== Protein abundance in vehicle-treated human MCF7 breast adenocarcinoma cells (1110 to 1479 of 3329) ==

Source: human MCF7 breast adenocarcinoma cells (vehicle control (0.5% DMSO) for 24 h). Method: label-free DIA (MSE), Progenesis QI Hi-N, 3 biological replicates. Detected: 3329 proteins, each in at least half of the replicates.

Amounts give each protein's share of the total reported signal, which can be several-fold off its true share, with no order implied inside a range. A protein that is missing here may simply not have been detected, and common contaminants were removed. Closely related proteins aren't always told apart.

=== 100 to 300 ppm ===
Gene name	Protein id	Name
AAAS	Q9NRG9	Aladin
ACAT1	P24752	Acetyl-CoA acetyltransferase, mitochondrial
ACSL4	O60488	Long-chain-fatty-acid--CoA ligase 4
ADCK5	Q3MIX3	Uncharacterized aarF domain-containing protein kinase 5
ADGB	Q8N7X0	Androglobin
AGBL2	Q5U5Z8	Cytosolic carboxypeptidase 2
AKAP13	A8MYJ1	A-kinase anchor protein 13
ANKAR	Q7Z5J8	Ankyrin and armadillo repeat-containing protein
AP3B1	O00203	AP-3 complex subunit beta-1
AP3B2	Q13367	AP-3 complex subunit beta-2
API5	Q9BZZ5	Apoptosis inhibitor 5
ARHGAP29	Q52LW3	Rho GTPase-activating protein 29
ARHGAP35	Q9NRY4	Rho GTPase-activating protein 35
ARHGAP5	Q13017	Rho GTPase-activating protein 5
ARHGEF4	E7EV07	Rho guanine nucleotide exchange factor 4
ARHGEF6	Q15052	Rho guanine nucleotide exchange factor 6
ASNS	P08243	Asparagine synthetase [glutamine-hydrolyzing]
ASPH	Q12797	Aspartyl/asparaginyl beta-hydroxylase
ATP13A4	Q4VNC1	Probable cation-transporting ATPase 13A4
ATP1A4	Q13733	Sodium/potassium-transporting ATPase subunit alpha-4
ATP2A1	O14983	Sarcoplasmic/endoplasmic reticulum calcium ATPase 1
ATP5PD	O75947	ATP synthase peripheral stalk subunit d, mitochondrial
BAG6	P46379	Large proline-rich protein BAG6
BCS1L	Q9Y276	Mitochondrial chaperone BCS1
C2orf42	Q9NWW7	Uncharacterized protein C2orf42
CALD1	Q05682	Caldesmon
CAPN14	A8MX76	Calpain-14
CAST	P20810	Calpastatin
CBY1	Q9Y3M2	Protein chibby homolog 1
CC2D1A	Q6P1N0	Coiled-coil and C2 domain-containing protein 1A
CCDC57	Q2TAC2	Coiled-coil domain-containing protein 57
CDH5	P33151	Cadherin-5
CDIPT	O14735	CDP-diacylglycerol--inositol 3-phosphatidyltransferase
CEP192	A0A0A0MR42	Centrosomal protein of 192 kDa
CFAP20DC	Q6ZVT6	Protein CFAP20DC
CFTR	P13569	Cystic fibrosis transmembrane conductance regulator
CHD2	O14647	Chromodomain-helicase-DNA-binding protein 2
CNGA1	P29973	Cyclic nucleotide-gated channel alpha-1
CNTNAP4	Q9C0A0	Contactin-associated protein-like 4
COL17A1	Q9UMD9	Collagen alpha-1(XVII) chain
CORO7/PAM16	P57737	Coronin-7
COX5B	P10606	Cytochrome c oxidase subunit 5B, mitochondrial
COX6C	P09669	Cytochrome c oxidase subunit 6C
CPLANE1	H0YA77	Ciliogenesis and planar polarity effector 1
CTR9	Q6PD62	RNA polymerase-associated protein CTR9 homolog
CUL3	Q13618	Cullin-3
DCTN1	Q14203	Dynactin subunit 1
DDX24	Q9GZR7	ATP-dependent RNA helicase DDX24
DDX49	Q9Y6V7	Probable ATP-dependent RNA helicase DDX49
DHRS7	Q9Y394	Dehydrogenase/reductase SDR family member 7
DIABLO	Q9NR28	Diablo IAP-binding mitochondrial protein
DMRT2	Q9Y5R5	Doublesex- and mab-3-related transcription factor 2
DMXL1	E7EMZ0	DmX-like protein 1
DNAAF5	Q86Y56	Dynein axonemal assembly factor 5
DNAJA3	Q96EY1	DnaJ homolog subfamily A member 3, mitochondrial
DNAJC7	Q99615	DnaJ homolog subfamily C member 7
DPYSL3	Q14195	Dihydropyrimidinase-related protein 3
DRG2	P55039	Developmentally-regulated GTP-binding protein 2
ECPAS	Q5VYK3	Proteasome adapter and scaffold protein ECM29
EHBP1L1	Q8N3D4	EH domain-binding protein 1-like protein 1
EIF5B	O60841	Eukaryotic translation initiation factor 5B
EMC2	Q15006	ER membrane protein complex subunit 2
EPS15L1	Q9UBC2	Epidermal growth factor receptor substrate 15-like 1
ERBB4	Q15303	Receptor tyrosine-protein kinase erbB-4
ERMP1	Q7Z2K6	Endoplasmic reticulum metallopeptidase 1
FAAP100	Q0VG06	Fanconi anemia core complex-associated protein 100
FMR1	Q06787	Fragile X messenger ribonucleoprotein 1
FRMD4A	Q9P2Q2	FERM domain-containing protein 4A
FRMPD3	Q5JV73	FERM and PDZ domain-containing protein 3
GFM1	Q96RP9	Elongation factor G, mitochondrial
GLDC	P23378	Glycine dehydrogenase (decarboxylating), mitochondrial
GLI1	P08151	Zinc finger protein GLI1
GMPPB	Q9Y5P6	Mannose-1-phosphate guanylyltransferase catalytic subunit beta
GSE1	Q14687	Genetic suppressor element 1
GTPBP4	Q9BZE4	GTP-binding protein 4
GYS1	P13807	Glycogen [starch] synthase, muscle
HDAC1	Q13547	Histone deacetylase 1
HDLBP	A0A024R4E5	High density lipoprotein binding protein (Vigilin)_ isoform CRA_a
HEATR1	Q9H583	HEAT repeat-containing protein 1
HKDC1	Q2TB90	Hexokinase HKDC1
HP1BP3	Q5SSJ5	Heterochromatin protein 1-binding protein 3
HUWE1	H0Y659	E3 ubiquitin-protein ligase HUWE1
HYDIN	J3QQJ7	Hydrocephalus-inducing protein homolog
IFT140	Q96RY7	Intraflagellar transport protein 140 homolog
INF2	Q27J81	Inverted formin-2
IPO9	Q96P70	Importin-9
IQGAP3	Q86VI3	Ras GTPase-activating-like protein IQGAP3
IQSEC2	Q5JU85	IQ motif and SEC7 domain-containing protein 2
JAK2	O60674	Tyrosine-protein kinase JAK2
KCNJ3	P48549	G protein-activated inward rectifier potassium channel 1
KIF5A	Q12840	Kinesin heavy chain isoform 5A
KLHL40	Q2TBA0	Kelch-like protein 40
LACTB	P83111	Serine beta-lactamase-like protein LACTB, mitochondrial
LGALS1	P09382	Galectin-1
LMNB2	Q03252	Lamin-B2
LRRFIP1	Q32MZ4	Leucine-rich repeat flightless-interacting protein 1
LYPLA1	O75608	Acyl-protein thioesterase 1
MAP4	P27816	Microtubule-associated protein 4
MAP4K3	Q8IVH8	Mitogen-activated protein kinase kinase kinase kinase 3
MARCKSL1	P49006	MARCKS-related protein
MARK4	Q96L34	MAP/microtubule affinity-regulating kinase 4
MASTL	Q96GX5	Serine/threonine-protein kinase greatwall
MB21D2	Q8IYB1	Nucleotidyltransferase MB21D2
MCCC2	Q9HCC0	Methylcrotonoyl-CoA carboxylase beta chain, mitochondrial
MREG	Q8N565	Melanoregulin
MSH6	P52701	DNA mismatch repair protein Msh6
MTREX	P42285	Exosome RNA helicase MTR4
MYBBP1A	Q9BQG0	Myb-binding protein 1A
MYH15	Q9Y2K3	Myosin-15
MYO10	Q9HD67	Unconventional myosin-X
MYO5C	Q9NQX4	Unconventional myosin-Vc
NAMPT	P43490	Nicotinamide phosphoribosyltransferase
NDUFV1	P49821	NADH dehydrogenase [ubiquinone] flavoprotein 1, mitochondrial
NEIL3	Q8TAT5	Endonuclease 8-like 3
NRBP1	Q9UHY1	Nuclear receptor-binding protein
NRDE2	Q9H7Z3	Nuclear exosome regulator NRDE2
NUDCD2	Q8WVJ2	NudC domain-containing protein 2
NUGGC	Q68CJ6	Nuclear GTPase SLIP-GC
OXSR1	O95747	Serine/threonine-protein kinase OSR1
PACSIN3	Q9UKS6	Protein kinase C and casein kinase substrate in neurons protein 3
PAFAH1B3	Q15102	Platelet-activating factor acetylhydrolase IB subunit alpha1
PFAS	O15067	Phosphoribosylformylglycinamidine synthase
PFDN6	O15212	Prefoldin subunit 6
PHF19	Q5T6S3	PHD finger protein 19
PHF5A	Q7RTV0	PHD finger-like domain-containing protein 5A
PHIP	Q8WWQ0	PH-interacting protein
PICALM	Q13492	Phosphatidylinositol-binding clathrin assembly protein
PIK3R6	Q5UE93	Phosphoinositide 3-kinase regulatory subunit 6
PIR	O00625	Pirin
PLCB1	Q9NQ66	1-phosphatidylinositol 4,5-bisphosphate phosphodiesterase beta-1
PLCB4	Q15147	1-phosphatidylinositol 4,5-bisphosphate phosphodiesterase beta-4
PLCG2	P16885	1-phosphatidylinositol 4,5-bisphosphate phosphodiesterase gamma-2
PNN	Q9H307	Pinin
PNO1	Q9NRX1	RNA-binding protein PNO1
PON2	Q15165	Serum paraoxonase/arylesterase 2
PPFIA4	O75335	Liprin-alpha-4
PPID	Q08752	Peptidyl-prolyl cis-trans isomerase D
PPP4C	P60510	Serine/threonine-protein phosphatase 4 catalytic subunit
PPP5C	P53041	Serine/threonine-protein phosphatase 5
PREB	Q9HCU5	Guanine nucleotide-exchange factor SEC12
PRKCI	P41743	Protein kinase C iota type
PRPF40B	Q6NWY9	Pre-mRNA-processing factor 40 homolog B
PSMD8	P48556	26S proteasome non-ATPase regulatory subunit 8
PTBP3	O95758	Polypyrimidine tract-binding protein 3
PTPN4	P29074	Tyrosine-protein phosphatase non-receptor type 4
PTPRA	P18433	Receptor-type tyrosine-protein phosphatase alpha
PTPRT	O14522	Receptor-type tyrosine-protein phosphatase T
PUM3	Q15397	Pumilio homolog 3
RABEP1	Q15276	Rab GTPase-binding effector protein 1
RANGAP1	P46060	Ran GTPase-activating protein 1
RASAL2	Q9UJF2	Ras GTPase-activating protein nGAP
RBM4	Q9BWF3	RNA-binding protein 4
RCN2	Q14257	Reticulocalbin-2
RFC3	P40938	Replication factor C subunit 3
RPL27	P61353	Large ribosomal subunit protein eL27
RRBP1	Q9P2E9	Ribosome-binding protein 1
RYR2	A0A590UJZ8	Ryanodine receptor 2
SCCPDH	Q8NBX0	Saccharopine dehydrogenase-like oxidoreductase
SDCBP	O00560	Syntenin-1
SEC24C	P53992	Protein transport protein Sec24C
SEC31A	O94979	Protein transport protein Sec31A
SEPTIN11	Q9NVA2	Septin-11
SERPINB6	P35237	Serpin B6
SHROOM2	Q13796	Protein Shroom2
SIN3A	Q96ST3	Paired amphipathic helix protein Sin3a
SKIC3	Q6PGP7	Superkiller complex protein 3
SKIL	P12757	Ski-like protein
SLC25A28	Q96A46	Mitoferrin-2
SLC27A2	O14975	Long-chain fatty acid transport protein 2
SLITRK2	Q9H156	SLIT and NTRK-like protein 2
SMTN	P53814	Smoothelin
SOS2	Q07890	Son of sevenless homolog 2
SPAG1	Q07617	Sperm-associated antigen 1
SPCS2	Q15005	Signal peptidase complex subunit 2
SPR	P35270	Sepiapterin reductase
SRPRA	P08240	Signal recognition particle receptor subunit alpha
SRPRB	Q9Y5M8	Signal recognition particle receptor subunit beta
SSR4	P51571	Translocon-associated protein subunit delta
SSRP1	Q08945	FACT complex subunit SSRP1
SUGT1	Q9Y2Z0	Protein SGT1 homolog
TBRG4	Q969Z0	FAST kinase domain-containing protein 4
TCEA1	P23193	Transcription elongation factor A protein 1
TCIRG1	Q13488	V-type proton ATPase 116 kDa subunit a 3
TET3	O43151	Methylcytosine dioxygenase TET3
THRAP3	Q9Y2W1	Thyroid hormone receptor-associated protein 3
TM7SF2	O76062	Delta(14)-sterol reductase TM7SF2
TMEM167A	Q8TBQ9	Protein kish-A
TMEM43	Q9BTV4	Transmembrane protein 43
TMX1	Q9H3N1	Thioredoxin-related transmembrane protein 1
TNPO2	O14787	Transportin-2
TOP2A	P11388	DNA topoisomerase 2-alpha
TPD52L2	O43399	Tumor protein D54
TRIM23	P36406	E3 ubiquitin-protein ligase TRIM23
TRPM1	Q7Z4N2	Transient receptor potential cation channel subfamily M member 1
TSTD1	Q8NFU3	Thiosulfate:glutathione sulfurtransferase
TTC1	Q99614	Tetratricopeptide repeat protein 1
TTC21A	Q8NDW8	Tetratricopeptide repeat protein 21A
TUFT1	Q9NNX1	Tuftelin
TXNDC12	O95881	Thioredoxin domain-containing protein 12
UBA5	Q9GZZ9	Ubiquitin-like modifier-activating enzyme 5
UBAP2L	Q14157	Ubiquitin-associated protein 2-like
UPF1	Q92900	Regulator of nonsense transcripts 1
USP39	Q53GS9	Ubiquitin carboxyl-terminal hydrolase 39
UTP14C	Q5TAP6	U3 small nucleolar RNA-associated protein 14 homolog C
VWA3B	Q502W6	von Willebrand factor A domain-containing protein 3B
VWA8	A3KMH1	von Willebrand factor A domain-containing protein 8
WDR81	Q562E7	WD repeat-containing protein 81
YBX3	P16989	Y-box-binding protein 3
YME1L1	Q96TA2	ATP-dependent zinc metalloprotease YME1L1
ZGRF1	Q86YA3	5'-3' DNA helicase ZGRF1
ZNF148	Q9UQR1	Zinc finger protein 148
ZNF185	O15231	Zinc finger protein 185
ZNF217	O75362	Zinc finger protein 217
ZNF287	Q9HBT7	Zinc finger protein 287
ZNF484	Q5JVG2	Zinc finger protein 484
ZNF529	Q6P280	Zinc finger protein 529

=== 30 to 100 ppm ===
Gene name	Accession	Name
ADAMTS18	Q8TE60	A disintegrin and metalloproteinase with thrombospondin motifs 18
ADGRL2	O95490	Adhesion G protein-coupled receptor L2
AK3	Q9UIJ7	GTP:AMP phosphotransferase AK3, mitochondrial
ANXA11	P50995	Annexin A11
AP2M1	Q96CW1	AP-2 complex subunit mu
AP3D1	O14617	AP-3 complex subunit delta-1
ARHGAP11A	Q6P4F7	Rho GTPase-activating protein 11A
ARHGAP21	Q5T5U3	Rho GTPase-activating protein 21
ARHGEF2	Q92974	Rho guanine nucleotide exchange factor 2
ASTE1	Q2TB18	Single-strand DNA endonuclease ASTE1
ATG5	Q9H1Y0	Autophagy protein 5
ATP6V1B1	P15313	V-type proton ATPase subunit B, kidney isoform
ATP6V1C1	P21283	V-type proton ATPase subunit C 1
BCCIP	Q9P287	BRCA2 and CDKN1A-interacting protein
BICD2	Q8TD16	Protein bicaudal D homolog 2
BZW2	Q9Y6E2	eIF5-mimic protein 1
CABP1	Q9NZU7	Calcium-binding protein 1
CECR2	Q9BXF3	Chromatin remodeling regulator CECR2
CEP164	A0A1W2PQ68	Centrosomal protein of 164 kDa
CEP290	A0A5K1VW81	Centrosomal protein of 290 kDa
CIRBP	Q14011	Cold-inducible RNA-binding protein
CLIC4/CLIC2	Q9Y696	Chloride intracellular channel protein 4
CLTB	P09497	Clathrin light chain B
CNGA3	Q16281	Cyclic nucleotide-gated channel alpha-3
COL6A2	P12110	Collagen alpha-2(VI) chain
COPS3	Q9UNS2	COP9 signalosome complex subunit 3
CYC1	P08574	Cytochrome c1, heme protein, mitochondrial
CYFIP1	Q7L576	Cytoplasmic FMR1-interacting protein 1
CYP1B1	Q16678	Cytochrome P450 1B1
DDRGK1	Q96HY6	DDRGK domain-containing protein 1
DDX43	Q9NXZ2	Probable ATP-dependent RNA helicase DDX43
DIS3	Q9Y2L1	Exosome complex exonuclease RRP44
DYSF	O75923	Dysferlin
EDC4	Q6P2E9	Enhancer of mRNA-decapping protein 4
EFCAB6	Q5THR3	EF-hand calcium-binding domain-containing protein 6
EGFR	P00533	Epidermal growth factor receptor
EIF2B5	Q13144	Translation initiation factor eIF2B subunit epsilon
EIF3H	O15372	Eukaryotic translation initiation factor 3 subunit H
ELAC1	Q9H777	Zinc phosphodiesterase ELAC protein 1
EPB41L2	O43491	Band 4.1-like protein 2
ERAP2	Q6P179	Endoplasmic reticulum aminopeptidase 2
FAM120C	Q9NX05	Constitutive coactivator of PPAR-gamma-like protein 2
FAM98A	Q8NCA5	Protein FAM98A
FANCI	Q9NVI1	Fanconi anemia group I protein
FIGNL1	Q6PIW4	Fidgetin-like protein 1
FMN1	Q68DA7	Formin-1
FXR1	P51114	RNA-binding protein FXR1
GABRA3	P34903	Gamma-aminobutyric acid receptor subunit alpha-3
GALNT3	Q14435	Polypeptide N-acetylgalactosaminyltransferase 3
GEMIN4	P57678	Gem-associated protein 4
GET3	O43681	ATPase GET3
GOLPH3L	Q9H4A5	Golgi phosphoprotein 3-like
GPSM2	P81274	G-protein-signaling modulator 2
HCFC1	P51610	Host cell factor 1
HDAC2	Q92769	Histone deacetylase 2
HDAC7	Q8WUI4	Histone deacetylase 7
HECW1	Q76N89	E3 ubiquitin-protein ligase HECW1
HGS	O14964	Hepatocyte growth factor-regulated tyrosine kinase substrate
IGF1R	P08069	Insulin-like growth factor 1 receptor
INPPL1	O15357	Phosphatidylinositol 3,4,5-trisphosphate 5-phosphatase 2
IQCB1	Q15051	IQ calmodulin-binding motif-containing protein 1
ISYNA1	Q9NPH2	Inositol-3-phosphate synthase 1
KDR	P35968	Vascular endothelial growth factor receptor 2
KIT	P10721	Mast/stem cell growth factor receptor Kit
KLHL10	Q6JEL2	Kelch-like protein 10
KPNA1	P52294	Importin subunit alpha-5
LARP1	Q6PKG0	La-related protein 1
LDHC	P07864	L-lactate dehydrogenase C chain
LMAN2	Q12907	Vesicular integral-membrane protein VIP36
LPP	Q93052	Lipoma-preferred partner
MCF2	P10911	Proto-oncogene DBL
METAP1	P53582	Methionine aminopeptidase 1
MIB2	Q96AX9	E3 ubiquitin-protein ligase MIB2
MICAL3	Q7RTP6	[F-actin]-monooxygenase MICAL3
MIS18BP1	Q6P0N0	Mis18-binding protein 1
MPDZ	O75970	Multiple PDZ domain protein
MRFAP1	Q9Y605	MORF4 family-associated protein 1
MRGBP	Q9NV56	MRG/MORF4L-binding protein
MRI1	Q9BV20	Methylthioribose-1-phosphate isomerase
MSH3	P20585	DNA mismatch repair protein Msh3
MYO18B	F5H6I8	Unconventional myosin-XVIIIb
NAA25	Q14CX7	N-alpha-acetyltransferase 25, NatB auxiliary subunit
NAPG	Q99747	Gamma-soluble NSF attachment protein
NBPF10	A0A087X002	Neuroblastoma breakpoint family member 10
NCKAP1	Q9Y2A7	Nck-associated protein 1
NDUFS1	P28331	NADH-ubiquinone oxidoreductase 75 kDa subunit, mitochondrial
NDUFS8	O00217	NADH dehydrogenase [ubiquinone] iron-sulfur protein 8, mitochondrial
NFKB1	P19838	Nuclear factor NF-kappa-B p105 subunit
NINL	Q9Y2I6	Ninein-like protein
OSBP2	Q969R2	Oxysterol-binding protein 2
OSBPL2	Q9H1P3	Oxysterol-binding protein-related protein 2
PARP10	Q53GL7	Protein mono-ADP-ribosyltransferase PARP10
PDCD5	O14737	Programmed cell death protein 5
PDLIM7	Q9NR12	PDZ and LIM domain protein 7
PEPD	P12955	Xaa-Pro dipeptidase
PER1	O15534	Period circadian protein homolog 1
PER3	P56645	Period circadian protein homolog 3
PFN2	P35080	Profilin-2
PGM2	Q96G03	Phosphopentomutase
PGP	A6NDG6	Glycerol-3-phosphate phosphatase
PHC1	P78364	Polyhomeotic-like protein 1
PHF3	Q92576	PHD finger protein 3
PI4KA/PI4KAP1	P42356	Phosphatidylinositol 4-kinase alpha
PLS1	Q14651	Plastin-1
PPFIA2	O75334	Liprin-alpha-2
PPFIA3	O75145	Liprin-alpha-3
PRORP	O15091	Mitochondrial ribonuclease P catalytic subunit
PRPS2	P11908	Ribose-phosphate pyrophosphokinase 2
PRPSAP2	O60256	Phosphoribosyl pyrophosphate synthase-associated protein 2
RAB35	Q15286	Ras-related protein Rab-35
RBM25	P49756	RNA-binding protein 25
RBSN	Q9H1K0	Rabenosyn-5
RDH11	Q8TC12	Retinol dehydrogenase 11
RHOT2	Q8IXI1	Mitochondrial Rho GTPase 2
RPA1	P27694	Replication protein A 70 kDa DNA-binding subunit
RPL7L1	Q6DKI1	Ribosomal protein uL30-like
SAFB	Q15424	Scaffold attachment factor B1
SART1	O43290	U4/U6.U5 tri-snRNP-associated protein 1
SCG3	Q8WXD2	Secretogranin-3
SCN11A	Q9UI33	Sodium channel protein type 11 subunit alpha
SCN9A	Q15858	Sodium channel protein type 9 subunit alpha
SDSL	Q96GA7	Serine dehydratase-like
SETDB1	Q15047	Histone-lysine N-methyltransferase SETDB1
SHMT2	P34897	Serine hydroxymethyltransferase, mitochondrial
SLC25A29	Q8N8R3	Mitochondrial basic amino acids transporter
SMIM11	P58511	Small integral membrane protein 11
SPTB	P11277	Spectrin beta chain, erythrocytic
STRBP	Q96SI9	Spermatid perinuclear RNA-binding protein
STRN3	Q13033	Striatin-3
STX7	O15400	Syntaxin-7
STXBP3	O00186	Syntaxin-binding protein 3
SYMPK	Q92797	Symplekin
TBKBP1	A7MCY6	TANK-binding kinase 1-binding protein 1
THUMPD1	Q9NXG2	THUMP domain-containing protein 1
TMEM126A	Q9H061	Transmembrane protein 126A
TMEM245	Q9H330	Transmembrane protein 245
TNS1	Q9HBL0	Tensin-1
TOPAZ1	Q8N9V7	Protein TOPAZ1
TRIP6	Q15654	Thyroid receptor-interacting protein 6
TXNDC2	Q86VQ3	Thioredoxin domain-containing protein 2
TYK2	P29597	Non-receptor tyrosine-protein kinase TYK2
UBQLN1	Q9UMX0	Ubiquilin-1
UFL1	O94874	E3 UFM1-protein ligase 1
UNC45A	Q9H3U1	Protein unc-45 homolog A
USP10	Q14694	Ubiquitin carboxyl-terminal hydrolase 10
USP6NL	Q92738	USP6 N-terminal-like protein
WDR12	Q9GZL7	Ribosome biogenesis protein WDR12
WDR18	Q9BV38	WD repeat-containing protein 18
XPNPEP1	Q9NQW7	Xaa-Pro aminopeptidase 1
XPO5	Q9HAV4	Exportin-5
YTHDC2	Q9H6S0	3'-5' RNA helicase YTHDC2
ZFP30	Q9Y2G7	Zinc finger protein 30 homolog
ZNF808	Q8N4W9	Zinc finger protein 808
ZNF85	Q03923	Zinc finger protein 85